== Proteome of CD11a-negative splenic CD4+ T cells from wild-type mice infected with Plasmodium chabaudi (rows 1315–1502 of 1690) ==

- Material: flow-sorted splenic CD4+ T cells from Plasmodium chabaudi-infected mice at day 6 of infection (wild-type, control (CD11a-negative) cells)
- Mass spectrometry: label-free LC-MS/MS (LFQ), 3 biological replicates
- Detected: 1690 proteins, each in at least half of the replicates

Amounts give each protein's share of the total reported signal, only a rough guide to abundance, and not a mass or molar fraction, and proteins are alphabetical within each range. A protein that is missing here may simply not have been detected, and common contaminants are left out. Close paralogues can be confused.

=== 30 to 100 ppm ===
- Acot9/Acot10 (Acyl-coenzyme A thioesterase 9, mitochondrial)
- Acsl5 (Long-chain-fatty-acid--CoA ligase 5)
- Acss2 (Acetyl-coenzyme A synthetase, cytoplasmic)
- Agk (Acylglycerol kinase, mitochondrial)
- Arih1 (E3 ubiquitin-protein ligase ARIH1)
- Asrgl1 (Isoaspartyl peptidase/L-asparaginase)
- Atl3 (Atlastin-3)
- Atp6v1b2 (V-type proton ATPase subunit B, brain isoform)
- Bpnt1 (3'(2'),5'-bisphosphate nucleotidase 1)
- Brix1 (Ribosome biogenesis protein BRX1 homolog)
- Ccdc88b (Coiled-coil domain-containing protein 88B)
- Ccnk (Cyclin-K)
- Cdc40 (Pre-mRNA-processing factor 17)
- Clic4 (Chloride intracellular channel protein 4)
- Cmtr1 (Cap-specific mRNA (nucleoside-2'-O-)-methyltransferase 1)
- Cnot1 (CCR4-NOT transcription complex subunit 1)
- Cops3 (COP9 signalosome complex subunit 3)
- Cstf3 (Cleavage stimulation factor subunit 3)
- Cyria (CYFIP-related Rac1 interactor A)
- Dcun1d1 (DCN1-like protein 1)
- Ddi2 (Protein DDI1 homolog 2)
- Ddx18 (ATP-dependent RNA helicase DDX18)
- Denr (Density-regulated protein)
- Dffa (DNA fragmentation factor subunit alpha)
- Dhfr (Dihydrofolate reductase)
- Dnajc7 (DnaJ homolog subfamily C member 7)
- Edc4 (Enhancer of mRNA-decapping protein 4)
- Eefsec (Selenocysteine-specific elongation factor)
- Eif2a (Eukaryotic translation initiation factor 2A)
- Eloc (Elongin-C)
- Ets1 (Protein C-ets-1)
- Fdps (Farnesyl pyrophosphate synthase)
- Gfpt1 (Glutamine--fructose-6-phosphate aminotransferase [isomerizing] 1)
- Gfus (GDP-L-fucose synthase)
- Hacd3 (Very-long-chain (3R)-3-hydroxyacyl-CoA dehydratase 3)
- Hdgfl2 (Hepatoma-derived growth factor-related protein 2)
- Hdhd5 (Haloacid dehalogenase-like hydrolase domain-containing 5)
- Hibch (3-hydroxyisobutyryl-CoA hydrolase, mitochondrial)
- Hmgcl (Hydroxymethylglutaryl-CoA lyase, mitochondrial)
- Hsd17b12 (Very-long-chain 3-oxoacyl-CoA reductase)
- Hsdl1 (Inactive hydroxysteroid dehydrogenase-like protein 1)
- Iars1 (Isoleucine--tRNA ligase, cytoplasmic)
- Ide (Insulin-degrading enzyme)
- Idi1 (Isopentenyl-diphosphate Delta-isomerase 1)
- Ifit2 (Interferon-induced protein with tetratricopeptide repeats 2)
- Inpp5b (Type II inositol 1,4,5-trisphosphate 5-phosphatase)
- Iqgap2 (Ras GTPase-activating-like protein IQGAP2)
- Isg20 (Interferon-stimulated gene 20 kDa protein)
- Lgals3bp (Galectin-3-binding protein)
- Lsm14a (Protein LSM14 homolog A)
- Luc7l (Putative RNA-binding protein Luc7-like 1)
- Lyar (Cell growth-regulating nucleolar protein)
- Macrod1 (ADP-ribose glycohydrolase MACROD1)
- Mars1 (Methionine--tRNA ligase, cytoplasmic)
- Mdp1 (Magnesium-dependent phosphatase 1)
- Mfap1b/Mfap1a (Microfibrillar-associated protein 1B)
- Ndufa5 (NADH dehydrogenase [ubiquinone] 1 alpha subcomplex subunit 5)
- Ndufs8 (NADH dehydrogenase [ubiquinone] iron-sulfur protein 8, mitochondrial)
- Nudcd2 (NudC domain-containing protein 2)
- Nup50 (Nuclear pore complex protein Nup50)
- Oas1a (2'-5'-oligoadenylate synthase 1A)
- P01852 (T-cell receptor beta-1 chain C region)
- Pde12 (2',5'-phosphodiesterase 12)
- Pik3r1 (Phosphatidylinositol 3-kinase regulatory subunit alpha)
- Plrg1 (Pleiotropic regulator 1)
- Ppp1r11 (E3 ubiquitin-protein ligase PPP1R11)
- Ppp4c (Serine/threonine-protein phosphatase 4 catalytic subunit)
- Psmf1 (Proteasome inhibitor PI31 subunit)
- Rab18 (Ras-related protein Rab-18)
- Rasa3 (Ras GTPase-activating protein 3)
- Rcn2 (Reticulocalbin-2)
- Rnmt (mRNA cap guanine-N(7) methyltransferase)
- Rrm1 (Ribonucleoside-diphosphate reductase large subunit)
- Sec11a (Signal peptidase complex catalytic subunit SEC11A)
- Sgta (Small glutamine-rich tetratricopeptide repeat-containing protein alpha)
- Sh3gl1 (Endophilin-A2)
- Smc2 (Structural maintenance of chromosomes protein 2)
- Srp54 (Signal recognition particle subunit SRP54)
- Stxbp2 (Syntaxin-binding protein 2)
- Tbc1d15 (TBC1 domain family member 15)
- Tmed10 (Transmembrane emp24 domain-containing protein 10)
- Tmx3 (Protein disulfide-isomerase TMX3)
- Tra2a (Transformer-2 protein homolog alpha)
- Trim21 (E3 ubiquitin-protein ligase TRIM21)
- Tsr1 (Pre-rRNA-processing protein TSR1 homolog)
- Uba3 (NEDD8-activating enzyme E1 catalytic subunit)
- Umps (Uridine 5'-monophosphate synthase)
- Unc13d (Protein unc-13 homolog D)
- Usp9x (Ubiquitin carboxyl-terminal hydrolase 9X)
- Utp18 (U3 small nucleolar RNA-associated protein 18 homolog)
- Vbp1 (Prefoldin subunit 3)
- Vps4b (Vacuolar protein sorting-associated protein 4B)
- Wbp11 (WW domain-binding protein 11)
- Wdr33 (pre-mRNA 3' end processing protein WDR33)
- Wdr43 (WD repeat-containing protein 43)
- Zcchc8 (Zinc finger CCHC domain-containing protein 8)

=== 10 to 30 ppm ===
- Aaas (Aladin)
- Acta1/Actc1/Actg2/… (Actin, alpha skeletal muscle)
- Adrm1 (Proteasomal ubiquitin receptor ADRM1)
- Aldh4a1 (Delta-1-pyrroline-5-carboxylate dehydrogenase, mitochondrial)
- Asl (Argininosuccinate lyase)
- Atp1b3 (Sodium/potassium-transporting ATPase subunit beta-3)
- Bola2 (BolA-like protein 2)
- Bphl (Serine hydrolase BPHL)
- Bzw2 (eIF5-mimic protein 1)
- Casp3 (Caspase-3)
- Cc2d1b (Coiled-coil and C2 domain-containing protein 1B)
- Cdk1 (Cyclin-dependent kinase 1)
- Cisd1 (CDGSH iron-sulfur domain-containing protein 1)
- Cpne3 (Copine-3)
- Crkl (Crk-like protein)
- Cstf1 (Cleavage stimulation factor subunit 1)
- Ctps1 (CTP synthase 1)
- Dctn1 (Dynactin subunit 1)
- Ddx49 (Probable ATP-dependent RNA helicase DDX49)
- Dffb (DNA fragmentation factor subunit beta)
- Dgkz (Diacylglycerol kinase zeta)
- Diaph1 (Protein diaphanous homolog 1)
- Dnajb11 (DnaJ homolog subfamily B member 11)
- Dnajc3 (DnaJ homolog subfamily C member 3)
- Dstn (Destrin)
- Dynlrb1 (Dynein light chain roadblock-type 1)
- Efhd2 (EF-hand domain-containing protein D2)
- Emd (Emerin)
- Ero1a (ERO1-like protein alpha)
- Etfdh (Electron transfer flavoprotein-ubiquinone oxidoreductase, mitochondrial)
- Fabp5 (Fatty acid-binding protein 5)
- Fkbp2 (Peptidyl-prolyl cis-trans isomerase FKBP2)
- Ftsj3 (pre-rRNA 2'-O-ribose RNA methyltransferase FTSJ3)
- Fyn (Tyrosine-protein kinase Fyn)
- Gcn1 (Stalled ribosome sensor GCN1)
- Gmppb (Mannose-1-phosphate guanylyltransferase catalytic subunit beta)
- Gpd2 (Glycerol-3-phosphate dehydrogenase, mitochondrial)
- Hat1 (Histone acetyltransferase type B catalytic subunit)
- Hdac2 (Histone deacetylase 2)
- Herc4 (Probable E3 ubiquitin-protein ligase HERC4)
- Hspa14 (Heat shock 70 kDa protein 14)
- Ints3 (Integrator complex subunit 3)
- Lig1 (DNA ligase 1)
- Lipa (Lysosomal acid lipase/cholesteryl ester hydrolase)
- Lonp1 (Lon protease homolog, mitochondrial)
- M6pr (Cation-dependent mannose-6-phosphate receptor)
- Mad2l1 (Mitotic spindle assembly checkpoint protein MAD2A)
- Mavs (Mitochondrial antiviral-signaling protein)
- Mbd2 (Methyl-CpG-binding domain protein 2)
- Mical1 ([F-actin]-monooxygenase MICAL1)
- Mtdh (Protein LYRIC)
- Nae1 (NEDD8-activating enzyme E1 regulatory subunit)
- Naxe (NAD(P)H-hydrate epimerase)
- Ncapd2 (Condensin complex subunit 1)
- Ndufa12 (NADH dehydrogenase [ubiquinone] 1 alpha subcomplex subunit 12)
- Ngly1 (Peptide-N(4)-(N-acetyl-beta-glucosaminyl)asparagine amidase)
- Nit1 (Deaminated glutathione amidase)
- Nop2 (28S rRNA (cytosine-C(5))-methyltransferase)
- Npc2 (NPC intracellular cholesterol transporter 2)
- Nup133 (Nuclear pore complex protein Nup133)
- Nup214 (Nuclear pore complex protein Nup214)
- Nup62 (Nuclear pore glycoprotein p62)
- Pak1ip1 (p21-activated protein kinase-interacting protein 1)
- Parvg (Gamma-parvin)
- Plcg1 (1-phosphatidylinositol 4,5-bisphosphate phosphodiesterase gamma-1)
- Por (NADPH--cytochrome P450 reductase)
- Ppa2 (Inorganic pyrophosphatase 2, mitochondrial)
- Ppm1b (Protein phosphatase 1B)
- Ppp2r1b (Serine/threonine-protein phosphatase 2A 65 kDa regulatory subunit A beta isoform)
- Q9D937 (Uncharacterized protein C11orf98 homolog)
- Rab8b (Ras-related protein Rab-8B)
- Rasgrp2 (RAS guanyl-releasing protein 2)
- Rbx1 (E3 ubiquitin-protein ligase RBX1)
- Rfc4 (Replication factor C subunit 4)
- Rnaset2b/Rnaset2a (Ribonuclease T2-B)
- Scamp3 (Secretory carrier-associated membrane protein 3)
- Sec23ip (SEC23-interacting protein)
- Sf3b5 (Splicing factor 3B subunit 5)
- Sltm (SAFB-like transcription modulator)
- Smarcc1 (SWI/SNF complex subunit SMARCC1)
- Smc4 (Structural maintenance of chromosomes protein 4)
- Snx6 (Sorting nexin-6)
- Srpk1 (SRSF protein kinase 1)
- Srrm1 (Serine/arginine repetitive matrix protein 1)
- Stat6 (Signal transducer and transcription activator 6)
- Stmn1 (Stathmin)
- Tm9sf2 (Transmembrane 9 superfamily member 2)
- Tomm40 (Mitochondrial import receptor subunit TOM40 homolog)
- Txndc5 (Thioredoxin domain-containing protein 5)
- Ubash3a (Ubiquitin-associated and SH3 domain-containing protein A)
- Vwa5a (von Willebrand factor A domain-containing protein 5A)
- Znf512 (Zinc finger protein 512)